Replication factor A protein 1 (RFA1) in Saccharomyces cerevisiae

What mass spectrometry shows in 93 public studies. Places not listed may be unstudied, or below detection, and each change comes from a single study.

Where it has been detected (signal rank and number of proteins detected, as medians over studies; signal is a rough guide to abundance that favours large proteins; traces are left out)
meiotic cells — #350 of 2600 (1 study)
cultured cells — #740 of 3100 (79 studies, middle half 610 to 890)
colonies — #1300 of 2500 (1 study)

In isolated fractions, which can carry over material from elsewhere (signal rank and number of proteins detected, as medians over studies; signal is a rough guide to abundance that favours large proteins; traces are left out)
cultured cells, chromatin — #110 of 4300 (2 studies, 84 to 140)
cultured cells, nucleus — #510 of 3300 (1 study)
cultured cells, soluble fraction — #620 of 2700 (2 studies, 610 to 620)
cultured cells, insoluble fraction — #770 of 2800 (1 study)
cultured cells, mitochondria — #1100 of 4100 (1 study)

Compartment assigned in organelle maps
nucleus — yeast cells

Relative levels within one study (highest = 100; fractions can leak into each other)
fractions of cultured cells: whole 100, crude membranes 42, carbonate-washed membranes 21, ER membranes, Rtn1 immunoisolation 18
fractions of cultured cells: 30 kDa filter retentate 100, 50 kDa filter retentate 36, 100 kDa filter retentate 16

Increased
42 °C for 60 min vs 25 °C, Hsf1-depleted Msn2/4-deleted cells — Saccharomyces cerevisiae cells — 1.8× (n=3)
10 h vs 0 h in sporulation medium — diploid SK1 budding yeast cells — 1.9× (n=3)

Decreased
Zeocin vs untreated, in wild-type cells — chromatin fraction of alpha-factor G1-arrested Saccharomyces cerevisiae cells — 2.6× (n=3)

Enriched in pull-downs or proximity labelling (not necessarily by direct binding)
telomeric DNA bait vs control DNA bait pull-down — pull-downs with DNA baits from soluble protein extracts of wild-type Saccharomyces cerevisiae cells — 12× (n=4)
telomeric DNA bait vs control DNA bait pull-down — pull-downs with DNA baits from soluble protein extracts of telomerase-negative (tlc1) Saccharomyces cerevisiae cells at senescence — 18× (n=4)
Lsm1-TAP pull-down vs total extract — TAP-tag purifications from Saccharomyces cerevisiae cells vs total protein extract of Saccharomyces cerevisiae cells — 18× (n=3)
Pab1-TAP pull-down vs total extract — TAP-tag purifications from Saccharomyces cerevisiae cells vs total protein extract of Saccharomyces cerevisiae cells — 21× (n=3)
GFP-Psf2 pull-down vs untagged control, S phase — anti-GFP pull-downs from Saccharomyces cerevisiae cells — quantified only in S phase GFP-Psf2 (n=3)
Xrn1-TAP eluate vs total cell extract, post-diauxic shift — Xrn1-TAP affinity purifications from Saccharomyces cerevisiae (BY4741 background) vs total cell extracts of Saccharomyces cerevisiae Xrn1-TAP strain (BY4741 background) — 10× (n=3)
Pwp2-GFP pull-down vs GFP alone, both with b2-DHFR clogger induced — GFP-Trap pull-downs from baker's yeast cells — quantified only in Pwp2 clogger (n=4)

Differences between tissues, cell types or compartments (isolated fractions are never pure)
pellet vs supernatant fraction, unstressed — high-speed sedimentation fractions of cross-linked lysate of Saccharomyces cerevisiae cells expressing Myc-tagged Tpk3 — 1.9× higher (n=3)
Elo3-isolated ER membranes vs whole cell lysate — Saccharomyces cerevisiae cells expressing Elo3 bait grown in SCD complete medium — 2.6× lower (n=3)
Rtn1-isolated ER membranes vs whole cell lysate — Saccharomyces cerevisiae cells expressing Rtn1 bait grown in SCD complete medium — 2.8× lower (n=3)

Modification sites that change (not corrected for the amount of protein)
S178 phosphorylation (P22336): heat shock vs exponential growth, both untreated — Saccharomyces cerevisiae cells grown in SD medium — 4.8× lower (n=3)
S178 phosphorylation (P22336): nitrogen starvation vs exponential growth, wild type — Saccharomyces cerevisiae wild-type cells grown in synthetic dextrose complete medium — 1.6× lower (n=6)
S178 phosphorylation (P22336): starvation vs exponential growth — Saccharomyces cerevisiae BY4741 cells — 10× lower (n=2)
S2 phosphorylation (P22336): nitrogen starvation vs exponential growth, wild type — Saccharomyces cerevisiae wild-type cells grown in synthetic dextrose complete medium — 1.6× lower (n=6)